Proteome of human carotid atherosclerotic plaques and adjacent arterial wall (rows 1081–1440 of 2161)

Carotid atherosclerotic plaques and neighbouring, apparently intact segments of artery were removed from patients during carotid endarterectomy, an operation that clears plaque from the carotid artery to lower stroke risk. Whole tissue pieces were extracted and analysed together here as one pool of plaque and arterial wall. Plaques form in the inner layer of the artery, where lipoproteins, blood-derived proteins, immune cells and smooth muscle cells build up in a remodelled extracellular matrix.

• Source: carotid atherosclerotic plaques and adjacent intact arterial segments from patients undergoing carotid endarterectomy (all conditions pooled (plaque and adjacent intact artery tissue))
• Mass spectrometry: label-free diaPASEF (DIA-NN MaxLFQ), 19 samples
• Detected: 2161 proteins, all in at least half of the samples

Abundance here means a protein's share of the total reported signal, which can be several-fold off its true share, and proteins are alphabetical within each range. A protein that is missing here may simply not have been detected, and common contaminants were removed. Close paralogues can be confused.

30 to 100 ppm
• A4GALT – Lactosylceramide 4-alpha-galactosyltransferase
• ABRACL – Costars family protein ABRACL
• ACADM – Medium-chain specific acyl-CoA dehydrogenase, mitochondrial
• ACE – Angiotensin-converting enzyme
• ACOT9 – Acyl-coenzyme A thioesterase 9, mitochondrial
• ADI1 – Acireductone dioxygenase
• AGL – Glycogen debranching enzyme
• AGPS – Alkyldihydroxyacetonephosphate synthase, peroxisomal
• AIFM1 – Apoptosis-inducing factor 1, mitochondrial
• ALDH1A2 – Retinal dehydrogenase 2
• ALDH3A2 – Aldehyde dehydrogenase family 3 member A2
• ALDH4A1 – Delta-1-pyrroline-5-carboxylate dehydrogenase, mitochondrial
• ALOX5 – Polyunsaturated fatty acid 5-lipoxygenase
• AMPD2 – AMP deaminase 2
• AP1B1 – AP-1 complex subunit beta-1
• AP2B1/AP1B1 – AP-2 complex subunit beta
• AP2M1 – AP-2 complex subunit mu
• API5 – Apoptosis inhibitor 5
• APOM – Apolipoprotein M
• APPL1 – DCC-interacting protein 13-alpha
• ARF5 – ADP-ribosylation factor 5
• ARFIP1 – Arfaptin-1
• ARL8A/ARL8B – ADP-ribosylation factor-like protein 8A
• ARL8B – ADP-ribosylation factor-like protein 8B
• ARPC5 – Actin-related protein 2/3 complex subunit 5
• ASL – Argininosuccinate lyase
• ASPN – Asporin
• ATG7 – Ubiquitin-like modifier-activating enzyme ATG7
• ATOX1 – Copper transport protein ATOX1
• ATP1B3 – Sodium/potassium-transporting ATPase subunit beta-3
• ATP5PB – ATP synthase peripheral stalk subunit b, mitochondrial
• ATP6V1E1 – V-type proton ATPase subunit E 1
• ATP6V1H – V-type proton ATPase subunit H
• ATRN – Attractin
• BABAM2 – BRISC and BRCA1-A complex member 2
• BAG3 – BAG family molecular chaperone regulator 3
• BPGM – Bisphosphoglycerate mutase
• BROX – BRO1 domain-containing protein BROX
• BSG – Basigin
• BST1 – ADP-ribosyl cyclase/cyclic ADP-ribose hydrolase 2
• CAMK2D – Calcium/calmodulin-dependent protein kinase type II subunit delta
• CAMP – Cathelicidin antimicrobial peptide
• CAPRIN1 – Caprin-1
• CBX3 – Chromobox protein homolog 3
• CCAR2 – Cell cycle and apoptosis regulator protein 2
• CCDC80 – Coiled-coil domain-containing protein 80
• CCN2 – CCN family member 2
• CD55 – Complement decay-accelerating factor
• CD59 – CD59 glycoprotein
• CDH11 – Cadherin-11
• CFHR1 – Complement factor H-related protein 1
• CFHR4 – Complement factor H-related protein 4
• CHIT1 – Chitotriosidase-1
• CHKB – Choline/ethanolamine kinase
• CHMP4B – Charged multivesicular body protein 4b
• CKAP4 – Cytoskeleton-associated protein 4
• COASY – Bifunctional coenzyme A synthase
• COLGALT1 – Procollagen galactosyltransferase 1
• COPS4 – COP9 signalosome complex subunit 4
• COPZ1 – Coatomer subunit zeta-1
• CORO7 – Coronin-7
• COX5A – Cytochrome c oxidase subunit 5A, mitochondrial
• COX5B – Cytochrome c oxidase subunit 5B, mitochondrial
• CPN2 – Carboxypeptidase N subunit 2
• CPOX – Oxygen-dependent coproporphyrinogen-III oxidase, mitochondrial
• CPT1A – Carnitine O-palmitoyltransferase 1, liver isoform
• CPT2 – Carnitine O-palmitoyltransferase 2, mitochondrial
• CRYL1 – Lambda-crystallin homolog
• CTNNB1 – Catenin beta-1
• CTSF – Cathepsin F
• CTSH – Pro-cathepsin H
• CTSS – Cathepsin S
• CUL3 – Cullin-3
• CYRIB – CYFIP-related Rac1 interactor B
• DAG1 – Dystroglycan 1
• DAZAP1 – DAZ-associated protein 1
• DDB1 – DNA damage-binding protein 1
• DDRGK1 – DDRGK domain-containing protein 1
• DDX17 – Probable ATP-dependent RNA helicase DDX17
• DDX39B – Spliceosome RNA helicase DDX39B
• DECR1 – 2,4-dienoyl-CoA reductase [(3E)-enoyl-CoA-producing], mitochondrial
• DES – Desmin
• DHRS7 – Dehydrogenase/reductase SDR family member 7
• DIAPH1 – Protein diaphanous homolog 1
• DNASE2 – Deoxyribonuclease-2-alpha
• DPP3 – Dipeptidyl peptidase 3
• DPP7 – Dipeptidyl peptidase 2
• DYNC1I2 – Cytoplasmic dynein 1 intermediate chain 2
• DYNC1LI2 – Cytoplasmic dynein 1 light intermediate chain 2
• ECI1 – Enoyl-CoA delta isomerase 1, mitochondrial
• EDIL3 – EGF-like repeat and discoidin I-like domain-containing protein 3
• EEA1 – Early endosome antigen 1
• EHD1 – EH domain-containing protein 1
• EIF1AY/EIF1AX – Eukaryotic translation initiation factor 1A, Y-chromosomal
• EIF3B – Eukaryotic translation initiation factor 3 subunit B
• EIF3L – Eukaryotic translation initiation factor 3 subunit L
• EIF4A3 – Eukaryotic initiation factor 4A-III
• EIF4G1 – Eukaryotic translation initiation factor 4 gamma 1
• EIF4G2 – Eukaryotic translation initiation factor 4 gamma 2
• ELOC – Elongin-C
• EMILIN2 – EMILIN-2
• EML2 – Echinoderm microtubule-associated protein-like 2
• ENG – Endoglin
• ENOPH1 – Enolase-phosphatase E1
• ENPP1 – Ectonucleotide pyrophosphatase/phosphodiesterase family member 1
• ESYT2 – Extended synaptotagmin-2
• ETHE1 – Persulfide dioxygenase ETHE1, mitochondrial
• F10 – Coagulation factor X
• FABP3 – Fatty acid-binding protein, heart
• FCER1G – High affinity immunoglobulin epsilon receptor subunit gamma
• FGL2 – Fibroleukin
• FIS1 – Mitochondrial fission 1 protein
• FKBP4 – Peptidyl-prolyl cis-trans isomerase FKBP4
• FKBP9 – Peptidyl-prolyl cis-trans isomerase FKBP9
• FMNL1 – Formin-like protein 1
• FNTA – Protein farnesyltransferase/geranylgeranyltransferase type-1 subunit alpha
• FSTL1 – Follistatin-related protein 1
• G3BP1 – Ras GTPase-activating protein-binding protein 1
• GAMT – Guanidinoacetate N-methyltransferase
• GART – Trifunctional purine biosynthetic protein adenosine-3
• GBA1 – Lysosomal acid glucosylceramidase
• GBP2 – Guanylate-binding protein 2
• GET3 – ATPase GET3
• GGH – Gamma-glutamyl hydrolase
• GLA – Alpha-galactosidase A
• GLB1 – Beta-galactosidase
• GLG1 – Golgi apparatus protein 1
• GM2A – Ganglioside GM2 activator
• GMDS – GDP-mannose 4,6 dehydratase
• GNA13 – Guanine nucleotide-binding protein subunit alpha-13
• GNAQ – Guanine nucleotide-binding protein G(q) subunit alpha
• GNAS – Guanine nucleotide-binding protein G(s) subunit alpha isoforms short
• GNB2 – Guanine nucleotide-binding protein G(I)/G(S)/G(T) subunit beta-2
• GNPDA1/GNPDA2 – Glucosamine-6-phosphate deaminase 1
• GNS – N-acetylglucosamine-6-sulfatase
• GPX8 – Probable glutathione peroxidase 8
• GRN – Progranulin
• GSDME – Gasdermin-E
• GSS – Glutathione synthetase
• GSTZ1 – Maleylacetoacetate isomerase
• HCLS1 – Hematopoietic lineage cell-specific protein
• HDHD2 – Haloacid dehalogenase-like hydrolase domain-containing protein 2
• HEXB – Beta-hexosaminidase subunit beta
• HIBCH – 3-hydroxyisobutyryl-CoA hydrolase, mitochondrial
• HINT2 – Adenosine 5'-monophosphoramidase HINT2
• HIP1 – Huntingtin-interacting protein 1
• HK3 – Hexokinase-3
• HLA-DQA1 – HLA class II histocompatibility antigen, DQ alpha 1 chain
• HLA-DRA – HLA class II histocompatibility antigen, DR alpha chain
• HMBS – Porphobilinogen deaminase
• HMGCL – Hydroxymethylglutaryl-CoA lyase, mitochondrial
• HNRNPDL – Heterogeneous nuclear ribonucleoprotein D-like
• HNRNPF – Heterogeneous nuclear ribonucleoprotein F
• HNRNPUL2 – Heterogeneous nuclear ribonucleoprotein U-like protein 2
• HSD17B11 – Estradiol 17-beta-dehydrogenase 11
• HSPH1 – Heat shock protein 105 kDa
• IARS2 – Isoleucine--tRNA ligase, mitochondrial
• IDE – Insulin-degrading enzyme
• IFI16 – Gamma-interferon-inducible protein 16
• IGHV3-15 – Immunoglobulin heavy variable 3-15
• IGHV3-43D – Immunoglobulin heavy variable 3-43D
• INF2 – Inverted formin-2
• IPO5 – Importin-5
• IPO7 – Importin-7
• IST1 – IST1 homolog
• ITGA11 – Integrin alpha-11
• ITGA7 – Integrin alpha-7
• KHDRBS1 – KH domain-containing, RNA-binding, signal transduction-associated protein 1
• KIAA1671 – Uncharacterized protein KIAA1671
• KIF5B – Kinesin-1 heavy chain
• KTN1 – Kinectin
• KYNU – Kynureninase
• L3HYPDH – Trans-3-hydroxy-L-proline dehydratase
• LAMA2 – Laminin subunit alpha-2
• LAMP2 – Lysosome-associated membrane glycoprotein 2
• LAMTOR1 – Ragulator complex protein LAMTOR1
• LANCL1 – Glutathione S-transferase LANCL1
• LHPP – Phospholysine phosphohistidine inorganic pyrophosphate phosphatase
• LMOD1 – Leiomodin-1
• LNPK – Endoplasmic reticulum junction formation protein lunapark
• LRPPRC – Leucine-rich PPR motif-containing protein, mitochondrial
• LRRC59 – Leucine-rich repeat-containing protein 59
• LSP1 – Lymphocyte-specific protein 1
• LTF – Lactotransferrin
• LXN – Latexin
• MAN1A1 – Mannosyl-oligosaccharide 1,2-alpha-mannosidase IA
• MAOA/MAOB – Amine oxidase [flavin-containing] A
• MAPK14 – Mitogen-activated protein kinase 14
• MAPK3 – Mitogen-activated protein kinase 3
• MARCKS – Myristoylated alanine-rich C-kinase substrate
• MARCO – Macrophage receptor MARCO
• MASP1 – Mannan-binding lectin serine protease 1
• MCM7 – DNA replication licensing factor MCM7
• MCTS1 – Malignant T-cell-amplified sequence 1
• MICAL2 – [F-actin]-monooxygenase MICAL2
• MOB1B/MOB1A – MOB kinase activator 1B
• MPI – Mannose-6-phosphate isomerase
• MPRIP – Myosin phosphatase Rho-interacting protein
• MPST – 3-mercaptopyruvate sulfurtransferase
• MST1 – Hepatocyte growth factor-like protein
• MTPN – Myotrophin
• MUSTN1 – Musculoskeletal embryonic nuclear protein 1
• MVP – Major vault protein
• MYO1F – Unconventional myosin-If
• NARS1 – Asparagine--tRNA ligase, cytoplasmic
• NASP – Nuclear autoantigenic sperm protein
• NAXE – NAD(P)H-hydrate epimerase
• NCALD – Neurocalcin-delta
• NCF1B/NCF1 – Putative neutrophil cytosol factor 1B
• NCF4 – Neutrophil cytosol factor 4
• NFKB1 – Nuclear factor NF-kappa-B p105 subunit
• NHLRC2 – NHL repeat-containing protein 2
• NIT1 – Deaminated glutathione amidase
• NME3 – Nucleoside diphosphate kinase 3
• NOMO3/NOMO1/NOMO2 – BOS complex subunit NOMO3
• NQO2 – Ribosyldihydronicotinamide dehydrogenase [quinone]
• NRBP1 – Nuclear receptor-binding protein
• NT5C2 – Cytosolic purine 5'-nucleotidase
• NUDT5 – ADP-sugar pyrophosphatase
• PACSIN2 – Protein kinase C and casein kinase substrate in neurons protein 2
• PALM2AKAP2 – PALM2-AKAP2 fusion protein
• PAWR – PRKC apoptosis WT1 regulator protein
• PC – Pyruvate carboxylase, mitochondrial
• PDCD5 – Programmed cell death protein 5
• PDHB – Pyruvate dehydrogenase E1 component subunit beta, mitochondrial
• PDLIM4 – PDZ and LIM domain protein 4
• PDPR – Pyruvate dehydrogenase phosphatase regulatory subunit, mitochondrial
• PEF1 – Peflin
• PF4/PF4V1 – Platelet factor 4
• PFDN5 – Prefoldin subunit 5
• PHGDH – D-3-phosphoglycerate dehydrogenase
• PITPNA – Phosphatidylinositol transfer protein alpha isoform
• PLCD1 – 1-phosphatidylinositol 4,5-bisphosphate phosphodiesterase delta-1
• PLPBP – Pyridoxal phosphate homeostasis protein
• PLS1 – Plastin-1
• PODXL – Podocalyxin
• POR – NADPH--cytochrome P450 reductase
• PPA2 – Inorganic pyrophosphatase 2, mitochondrial
• PPP2R5D – Serine/threonine-protein phosphatase 2A 56 kDa regulatory subunit delta isoform
• PPP5C – Serine/threonine-protein phosphatase 5
• PRCP – Lysosomal Pro-X carboxypeptidase
• PREP – Prolyl endopeptidase
• PRKACA/PRKACB – cAMP-dependent protein kinase catalytic subunit alpha
• PROCR – Endothelial protein C receptor
• PRPF19 – Pre-mRNA-processing factor 19
• PRRC1 – Protein PRRC1
• PRXL2A – Peroxiredoxin-like 2A
• PSMA3 – Proteasome subunit alpha type-3
• PSMA7 – Proteasome subunit alpha type-7
• PSMB1 – Proteasome subunit beta type-1
• PSMB10 – Proteasome subunit beta type-10
• PSMB3 – Proteasome subunit beta type-3
• PSMB4 – Proteasome subunit beta type-4
• PSMC1 – 26S proteasome regulatory subunit 4
• PSMC2 – 26S proteasome regulatory subunit 7
• PSMC4 – 26S proteasome regulatory subunit 6B
• PSMC5 – 26S proteasome regulatory subunit 8
• PSMD12 – 26S proteasome non-ATPase regulatory subunit 12
• PSMD13 – 26S proteasome non-ATPase regulatory subunit 13
• PSMD14 – 26S proteasome non-ATPase regulatory subunit 14
• PSMD5 – 26S proteasome non-ATPase regulatory subunit 5
• PTGDS – Prostaglandin-H2 D-isomerase
• PTGES3 – Prostaglandin E synthase 3
• PTK2 – Focal adhesion kinase 1
• PTPA – Serine/threonine-protein phosphatase 2A activator
• PTPN11 – Tyrosine-protein phosphatase non-receptor type 11
• PTPRC – Receptor-type tyrosine-protein phosphatase C
• PTX3 – Pentraxin-related protein PTX3
• PXDN – Peroxidasin homolog
• PYGM – Glycogen phosphorylase, muscle form
• PZP – Pregnancy zone protein
• QARS1 – Glutamine--tRNA ligase
• RBPMS – RNA-binding protein with multiple splicing
• REEP5 – Receptor expression-enhancing protein 5
• RNASE1 – Ribonuclease pancreatic
• RNASET2 – Ribonuclease T2
• RPIA – Ribose-5-phosphate isomerase
• RPL12 – Large ribosomal subunit protein uL11
• RPL18 – Large ribosomal subunit protein eL18
• RPL23A – Large ribosomal subunit protein uL23
• RPS14 – Small ribosomal subunit protein uS11
• RPS15 – Small ribosomal subunit protein uS19
• RPS20 – Small ribosomal subunit protein uS10
• RPS23 – Small ribosomal subunit protein uS12
• RPS3 – Small ribosomal subunit protein uS3
• RPS5 – Small ribosomal subunit protein uS7
• RTCA – RNA 3'-terminal phosphate cyclase
• RUFY1 – RUN and FYVE domain-containing protein 1
• RUVBL2 – RuvB-like 2
• S100A16 – Protein S100-A16
• SAR1A – Small COPII coat GTPase SAR1A
• SCPEP1 – Retinoid-inducible serine carboxypeptidase
• SCRN1 – Secernin-1
• SDHB – Succinate dehydrogenase [ubiquinone] iron-sulfur subunit, mitochondrial
• SEC24C – Protein transport protein Sec24C
• SERBP1 – SERPINE1 mRNA-binding protein 1
• SERPINA5 – Plasma serine protease inhibitor
• SERPINA7 – Thyroxine-binding globulin
• SERPINB9 – Serpin B9
• SF1 – Splicing factor 1
• SFRP4 – Secreted frizzled-related protein 4
• SH3GLB2 – Endophilin-B2
• SKIC8 – Superkiller complex protein 8
• SLK – STE20-like serine/threonine-protein kinase
• SNAP23 – Synaptosomal-associated protein 23
• SNCA – Alpha-synuclein
• SNX3 – Sorting nexin-3
• SNX5 – Sorting nexin-5
• SNX6 – Sorting nexin-6
• SORT1 – Sortilin
• SPP2 – Secreted phosphoprotein 24
• SQSTM1 – Sequestosome-1
• STAT5B – Signal transducer and activator of transcription 5B
• SUCLG1 – Succinate--CoA ligase [ADP/GDP-forming] subunit alpha, mitochondrial
• SULT1A1 – Sulfotransferase 1A1
• SUSD2 – Sushi domain-containing protein 2
• SYNM – Synemin
• SYNPO2 – Synaptopodin-2
• TARDBP – TAR DNA-binding protein 43
• TBCA – Tubulin-specific chaperone A
• TBXAS1 – Thromboxane-A synthase
• TFG – Protein TFG
• THBS3 – Thrombospondin-3
• TIMM13 – Mitochondrial import inner membrane translocase subunit Tim13
• TIMP3 – Metalloproteinase inhibitor 3
• TJP2 – Tight junction protein 2
• TKFC – Triokinase/FMN cyclase
• TMED9 – Transmembrane emp24 domain-containing protein 9
• TMX4 – Thioredoxin-related transmembrane protein 4
• TNS3 – Tensin-3
• TPBG – Trophoblast glycoprotein
• TRIM25 – E3 ubiquitin/ISG15 ligase TRIM25
• TSN – Translin
• TSNAX – Translin-associated protein X
• TTLL12 – Tubulin--tyrosine ligase-like protein 12
• TWF1 – Twinfilin-1
• TXNDC12 – Thioredoxin domain-containing protein 12
• TXNDC17 – Thioredoxin domain-containing protein 17
• UBA5 – Ubiquitin-like modifier-activating enzyme 5
• UBA6 – Ubiquitin-like modifier-activating enzyme 6
• UBE2K – Ubiquitin-conjugating enzyme E2 K
• UBE2L6 – Ubiquitin/ISG15-conjugating enzyme E2 L6
• UBE2V1/UBE2V2 – Ubiquitin-conjugating enzyme E2 variant 1
• UBQLN4 – Ubiquilin-4
• UBXN4 – UBX domain-containing protein 4
• UCHL1 – Ubiquitin carboxyl-terminal hydrolase isozyme L1
• UFC1 – Ubiquitin-fold modifier-conjugating enzyme 1
• UPF1 – Regulator of nonsense transcripts 1
• UROD – Uroporphyrinogen decarboxylase
• USO1 – General vesicular transport factor p115
• USP7 – Ubiquitin carboxyl-terminal hydrolase 7
• USP9X – Ubiquitin carboxyl-terminal hydrolase 9X
• VARS1 – Valine--tRNA ligase
• VPS13C – Intermembrane lipid transfer protein VPS13C
• VPS25 – Vacuolar protein-sorting-associated protein 25
• VPS26B – Vacuolar protein sorting-associated protein 26B
• VWA1 – von Willebrand factor A domain-containing protein 1
• VWA5A – von Willebrand factor A domain-containing protein 5A
• XRN2 – 5'-3' exoribonuclease 2
• YBX1 – Y-box-binding protein 1